Neurospora crassa Actin polymerization protein Bzz1 (NCU01161)

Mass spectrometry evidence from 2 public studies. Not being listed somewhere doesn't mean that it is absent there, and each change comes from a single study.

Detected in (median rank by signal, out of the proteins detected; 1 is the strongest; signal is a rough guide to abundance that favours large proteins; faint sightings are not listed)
* mycelium [no. 1700 of 3600 (1 study)]
* cultured cells [no. 1700 of 3600 (1 study)]
* conidia [no. 2000 of 3600 (1 study)]